RRP12-like protein (RRP12), Gallus gallus

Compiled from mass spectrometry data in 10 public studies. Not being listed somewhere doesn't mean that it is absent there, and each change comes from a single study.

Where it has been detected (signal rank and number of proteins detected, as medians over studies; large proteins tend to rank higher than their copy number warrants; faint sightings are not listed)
- DT40 cells: #460 of 5100 (2 studies, 300 to 630)
- midbrain: #860 of 5800 (1 study)
- embryonic fibroblasts: #770 of 2300 (1 study)
- chondrogenic micromass culture: #1300 of 5900 (1 study)
- bursa of Fabricius (Gallus gallus with Reticuloendotheliosis virus): #1200 of 5600 (1 study)
- DF-1 cells (Gallus gallus with Infectious bursal disease virus): #1900 of 2900 (1 study)
- liver: #2800 of 5300 (1 study)
- brain: #4300 of 6300 (1 study)

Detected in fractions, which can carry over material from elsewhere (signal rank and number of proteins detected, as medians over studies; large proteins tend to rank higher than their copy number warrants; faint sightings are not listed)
- cultured cells, chromosome scaffold: #17 of 300 (1 study)
- DT40 cells, chromatin: #340 of 4200 (1 study)

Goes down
- day 15 vs day 1 of chondrogenic culture — chondrogenic micromass cultures from chicken embryonic limb bud chondroprogenitor cells — 2.8-fold (n=3)
- day 6 vs day 1 of chondrogenic culture — chondrogenic micromass cultures from chicken embryonic limb bud chondroprogenitor cells — 2.4-fold (n=3)